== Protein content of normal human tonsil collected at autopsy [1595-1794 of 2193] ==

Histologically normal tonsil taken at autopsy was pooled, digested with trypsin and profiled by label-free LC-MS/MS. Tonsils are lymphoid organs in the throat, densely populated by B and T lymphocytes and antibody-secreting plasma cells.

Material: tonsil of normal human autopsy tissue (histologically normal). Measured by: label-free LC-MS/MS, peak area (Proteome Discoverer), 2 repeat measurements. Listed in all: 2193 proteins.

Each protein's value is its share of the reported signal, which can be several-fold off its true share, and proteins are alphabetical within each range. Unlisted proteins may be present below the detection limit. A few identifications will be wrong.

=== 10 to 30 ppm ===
ATP-binding cassette sub-family F member 1 (ABCF1) [Q8NE71]; Fatty acid CoA ligase Acsl3 (ACSL3) [O95573]; Beta-adducin (ADD2) [P35612]; Gamma-adducin (ADD3) [Q9UEY8]; ADP-ribosylhydrolase ARH3 (ADPRS) [Q9NX46]; Adenylosuccinate synthetase isozyme 2 (ADSS2) [P30520]; AFG1-like ATPase (AFG1L) [Q8WV93]; RAC-alpha serine/threonine-protein kinase (AKT1) [P31749]; Aldehyde dehydrogenase family 16 member A1 (ALDH16A1) [Q8IZ83]; Polyunsaturated fatty acid 5-lipoxygenase (ALOX5) [P09917]; AMP deaminase 2 (AMPD2) [Q01433]; Serine/threonine-protein phosphatase 6 regulatory ankyrin repeat subunit B (ANKRD44) [Q8N8A2]; AP-1 complex subunit mu-1 (AP1M1) [Q9BXS5]; C->U-editing enzyme APOBEC-2 (APOBEC2) [Q9Y235]; DCC-interacting protein 13-alpha (APPL1) [Q9UKG1]; Arfaptin-1 (ARFIP1) [P53367]; Rho GTPase-activating protein 45 (ARHGAP45) [Q92619]; ADP-ribosylation factor-like protein 2 (ARL2) [P36404]; ADP-ribosylation factor-like protein 3 (ARL3) [P36405]; Actin-related protein 2/3 complex subunit 1A (ARPC1A) [Q92747]; Acid ceramidase (ASAH1) [Q13510].
Ubiquitin-like modifier-activating enzyme ATG7 (ATG7) [O95352]; Plasma membrane calcium-transporting ATPase 3 (ATP2B3) [Q16720]; Attractin (ATRN) [O75882]; Basigin (BSG) [P35613]; Complement component C8 beta chain (C8B) [P07358]; Cullin-associated NEDD8-dissociated protein 2 (CAND2) [O75155]; Caprin-1 (CAPRIN1) [Q14444]; Caveolae-associated protein 3 (CAVIN3) [Q969G5]; Copper chaperone for superoxide dismutase (CCS) [O14618]; T-complex protein 1 subunit epsilon (CCT5) [P48643]; ADP-ribosyl cyclase/cyclic ADP-ribose hydrolase 1 (CD38) [P28907]; Cartilage intermediate layer protein 1 (CILP) [O75339]; Calmegin (CLGN) [O14967]; CCR4-NOT transcription complex subunit 1 (CNOT1) [A5YKK6]; Collagen alpha-1(XV) chain (COL15A1) [P39059]; COP9 signalosome complex subunit 6 (COPS6) [Q7L5N1]; COP9 signalosome complex subunit 8 (COPS8) [Q99627]; Cytochrome c oxidase assembly protein COX20, mitochondrial (COX20) [Q5RI15]; Carboxypeptidase N subunit 2 (CPN2) [P22792]; Carnitine O-palmitoyltransferase 1, liver isoform (CPT1A) [P50416]; Cysteine-rich protein 1 (CRIP1) [P50238].
Adapter molecule crk (CRK) [P46108]; Tyrosine-protein kinase CSK (CSK) [P41240]; Cysteine and glycine-rich protein 2 (CSRP2) [Q16527]; C-terminal-binding protein 1 (CTBP1) [Q13363]; Catenin alpha-1 (CTNNA1) [P35221]; Catenin alpha-2 (CTNNA2) [P26232]; Catenin delta-1 (CTNND1) [O60716]; Cullin-2 (CUL2) [Q13617]; Cytoplasmic FMR1-interacting protein 1 (CYFIP1) [Q7L576]; Cytoplasmic FMR1-interacting protein 2 (CYFIP2) [Q96F07]; Differentially expressed in FDCP 6 homolog (DEF6) [Q9H4E7]; ATP-dependent RNA helicase DHX15 (DHX15) [O43143]; Protein diaphanous homolog 3 (DIAPH3) [Q9NSV4]; Desmocollin-3 (DSC3) [Q14574]; Cytoplasmic dynein 1 intermediate chain 2 (DYNC1I2) [Q13409]; Cytoplasmic dynein 1 light intermediate chain 2 (DYNC1LI2) [O43237]; Eukaryotic translation initiation factor 1A, X-chromosomal (EIF1AX) [P47813]; Eukaryotic translation initiation factor 1A, Y-chromosomal (EIF1AY) [O14602]; Eukaryotic translation initiation factor 3 subunit K (EIF3K) [Q9UBQ5]; ER membrane protein complex subunit 1 (EMC1) [Q8N766]; Protein 4.2 (EPB42) [P16452].
ERO1-like protein beta (ERO1B) [Q86YB8]; Extended synaptotagmin-2 (ESYT2) [A0FGR8]; Coagulation factor XIII B chain (F13B) [P05160]; Oxaloacetate tautomerase FAHD2A, mitochondrial (FAHD2A) [Q96GK7]; Fructose-1,6-bisphosphatase isozyme 2 (FBP2) [O00757]; Peptidyl-prolyl cis-trans isomerase FKBP4 (FKBP4) [Q02790]; Tissue alpha-L-fucosidase (FUCA1) [P04066]; Ras GTPase-activating protein-binding protein 1 (G3BP1) [Q13283]; Stalled ribosome sensor GCN1 (GCN1) [Q92616]; Gamma-glutamyl hydrolase (GGH) [Q92820]; Beta-galactosidase (GLB1) [P16278]; Golgi-associated plant pathogenesis-related protein 1 (GLIPR2) [Q9H4G4]; Glutaredoxin-3 (GLRX3) [O76003]; N-acetylglucosamine-6-sulfatase (GNS) [P15586]; Eukaryotic peptide chain release factor GTP-binding subunit ERF3A (GSPT1) [P15170]; Hydroxyacylglutathione hydrolase, mitochondrial (HAGH) [Q16775]; Probable E3 ubiquitin-protein ligase HERC4 (HERC4) [Q5GLZ8]; 3-hydroxyisobutyryl-CoA hydrolase, mitochondrial (HIBCH) [Q6NVY1]; Adenosine 5'-monophosphoramidase HINT2 (HINT2) [Q9BX68]; Hexokinase-2 (HK2) [P52789]; HLA class II histocompatibility antigen, DR alpha chain (HLA-DRA) [P01903].
Histamine N-methyltransferase (HNMT) [P50135]; Neuron-specific calcium-binding protein hippocalcin (HPCA) [P84074]; Estradiol 17-beta-dehydrogenase 11 (HSD17B11) [Q8NBQ5]; Basement membrane-specific heparan sulfate proteoglycan core protein (HSPG2) [P98160]; E3 ubiquitin-protein ligase HUWE1 (HUWE1) [Q7Z6Z7]; Intercellular adhesion molecule 1 (ICAM1) [P05362]; Interferon-induced 35 kDa protein (IFI35) [P80217]; Interferon-induced protein with tetratricopeptide repeats 5 (IFIT5) [Q13325]; Immunoglobulin lambda variable 1-51 (IGLV1-51) [P01701]; Integrin-linked kinase-associated serine/threonine phosphatase 2C (ILKAP) [Q9H0C8]; Iron-sulfur cluster assembly 2 homolog, mitochondrial (ISCA2) [Q86U28]; IST1 homolog (IST1) [P53990]; Integrin alpha-L (ITGAL) [P20701]; Jupiter microtubule associated homolog 1 (JPT1) [Q9UK76]; Junction plakoglobin (JUP) [P14923]; KH domain-containing, RNA-binding, signal transduction-associated protein 1 (KHDRBS1) [Q07666]; Laminin subunit beta-2 (LAMB2) [P55268]; Mitochondrial proton/calcium exchanger protein (LETM1) [O95202]; Galectin-9 (LGALS9) [O00182]; LIM and senescent cell antigen-like-containing domain protein 1 (LIMS1) [P48059]; Vesicular integral-membrane protein VIP36 (LMAN2) [Q12907].
LIM and cysteine-rich domains protein 1 (LMCD1) [Q9NZU5]; Leucine-rich repeat-containing protein 47 (LRRC47) [Q8N1G4]; Microtubule-associated protein RP/EB family member 1 (MAPRE1) [Q15691]; Methionine adenosyltransferase 2 subunit beta (MAT2B) [Q9NZL9]; Methylmalonyl-CoA mutase, mitochondrial (MMUT) [P22033]; Mannosyl-oligosaccharide glucosidase (MOGS) [Q13724]; Large ribosomal subunit protein mL44 (MRPL44) [Q9H9J2]; Metastasis-associated protein MTA2 (MTA2) [O94776]; Unconventional myosin-XVIIIa (MYO18A) [Q92614]; Alpha-N-acetylgalactosaminidase (NAGA) [P17050]; Alpha-soluble NSF attachment protein (NAPA) [P54920]; Gamma-soluble NSF attachment protein (NAPG) [Q99747]; Neurocalcin-delta (NCALD) [P61601]; Protein NDRG3 (NDRG3) [Q9UGV2]; NADH dehydrogenase [ubiquinone] 1 alpha subcomplex subunit 2 (NDUFA2) [O43678]; Serine/threonine-protein kinase Nek9 (NEK9) [Q8TD19]; Nucleoside diphosphate kinase 3 (NME3) [Q13232]; BOS complex subunit NOMO1 (NOMO1) [Q15155]; BOS complex subunit NOMO2 (NOMO2) [Q5JPE7]; Probable aminopeptidase NPEPL1 (NPEPL1) [Q8NDH3]; 5'(3')-deoxyribonucleotidase, cytosolic type (NT5C) [Q8TCD5].
Nuclear pore complex protein Nup155 (NUP155) [O75694]; Platelet-activating factor acetylhydrolase IB subunit alpha1 (PAFAH1B3) [Q15102]; PEST proteolytic signal-containing nuclear protein (PCNP) [Q8WW12]; Protein disulfide-isomerase A5 (PDIA5) [Q14554]; Membrane-associated progesterone receptor component 2 (PGRMC2) [O15173]; Phosphatidylinositol transfer protein beta isoform (PITPNB) [P48739]; Presequence protease, mitochondrial (PITRM1) [Q5JRX3]; Phospholipase A2, membrane associated (PLA2G2A) [P14555]; Phosphomannomutase 2 (PMM2) [O15305]; Pyridoxine-5'-phosphate oxidase (PNPO) [Q9NVS9]; Peptidyl-prolyl cis-trans isomerase C (PPIC) [P45877]; Periplakin (PPL) [O60437]; Serine/threonine-protein phosphatase 6 regulatory subunit 1 (PPP6R1) [Q9UPN7]; Proteasome subunit beta type-1 (PSMB1) [P20618]; 26S proteasome non-ATPase regulatory subunit 1 (PSMD1) [Q99460]; 26S proteasome non-ATPase regulatory subunit 12 (PSMD12) [O00232]; 26S proteasome non-ATPase regulatory subunit 8 (PSMD8) [P48556]; Tyrosine-protein phosphatase non-receptor type 1 (PTPN1) [P18031]; Protein tyrosine phosphatase receptor type C-associated protein (PTPRCAP) [Q14761]; Partner of Y14 and mago (PYM1) [Q9BRP8]; DNA repair protein RAD50 (RAD50) [Q92878].
RNA-binding protein Raly (RALY) [Q9UKM9]; Arginine--tRNA ligase, cytoplasmic (RARS1) [P54136]; Ras-interacting protein 1 (RASIP1) [Q5U651]; Ras association domain-containing protein 2 (RASSF2) [P50749]; Ras association domain-containing protein 4 (RASSF4) [Q9H2L5]; CapZ-interacting protein (RCSD1) [Q6JBY9]; Transcription factor p65 (RELA) [Q04206]; Raftlin (RFTN1) [Q14699]; Ribulose-phosphate 3-epimerase (RPE) [Q96AT9]; Ras-related GTP-binding protein C (RRAGC) [Q9HB90]; RNA 3'-terminal phosphate cyclase (RTCA) [O00442]; Protein S100-A14 (S100A14) [Q9HCY8]; Scinderin (SCIN) [Q9Y6U3]; Protein transport protein Sec24D (SEC24D) [O94855]; Serpin I2 (SERPINI2) [O75830]; SH3 domain-binding glutamic acid-rich-like protein 3 (SH3BGRL3) [Q9H299]; SH3 domain-binding protein 1 (SH3BP1) [Q9Y3L3]; NAD-dependent protein deacetylase sirtuin-3, mitochondrial (SIRT3) [Q9NTG7]; Superkiller complex protein 3 (SKIC3) [Q6PGP7]; U1 small nuclear ribonucleoprotein 70 kDa (SNRNP70) [P08621]; U2 small nuclear ribonucleoprotein A' (SNRPA1) [P09661].
Sorting nexin-12 (SNX12) [Q9UMY4]; Protein SON (SON) [P18583]; Sorbin and SH3 domain-containing protein 2 (SORBS2) [O94875]; C-Jun-amino-terminal kinase-interacting protein 4 (SPAG9) [O60271]; Serine protease inhibitor Kazal-type 5 (SPINK5) [Q9NQ38]; Small proline-rich protein 2A (SPRR2A) [P35326]; Signal recognition particle subunit SRP68 (SRP68) [Q9UHB9]; Translocon-associated protein subunit delta (SSR4) [P51571]; FACT complex subunit SSRP1 (SSRP1) [Q08945]; Serine-threonine kinase receptor-associated protein (STRAP) [Q9Y3F4]; Antigen peptide transporter 1 (TAP1) [Q03518]; Very-long-chain enoyl-CoA reductase (TECR) [Q9NZ01]; Transcription factor A, mitochondrial (TFAM) [Q00059]; Transforming growth factor beta-1-induced transcript 1 protein (TGFB1I1) [O43294]; Mitochondrial import inner membrane translocase subunit Tim8 A (TIMM8A) [O60220]; Transmembrane emp24 domain-containing protein 10 (TMED10) [P49755]; Transmembrane emp24 domain-containing protein 7 (TMED7) [Q9Y3B3]; Thioredoxin-related transmembrane protein 4 (TMX4) [Q9H1E5]; Transportin-1 (TNPO1) [Q92973]; Tensin-1 (TNS1) [Q9HBL0]; Mitochondrial import receptor subunit TOM70 (TOMM70) [O94826].
Nucleoprotein TPR (TPR) [P12270]; E3 ubiquitin/ISG15 ligase TRIM25 (TRIM25) [Q14258]; CCA tRNA nucleotidyltransferase 1, mitochondrial (TRNT1) [Q96Q11]; Gamma-tubulin complex component 2 (TUBGCP2) [Q9BSJ2]; Ubiquitin-conjugating enzyme E2 D1 (UBE2D1) [P51668]; Ubiquilin-1 (UBQLN1) [Q9UMX0]; Ubiquitin carboxyl-terminal hydrolase isozyme L5 (UCHL5) [Q9Y5K5]; Vacuolar protein sorting-associated protein 4A (VPS4A) [Q9UN37]; Serine/threonine-protein kinase VRK1 (VRK1) [Q99986]; Xaa-Pro aminopeptidase 1 (XPNPEP1) [Q9NQW7]; Tyrosine-protein kinase ZAP-70 (ZAP70) [P43403].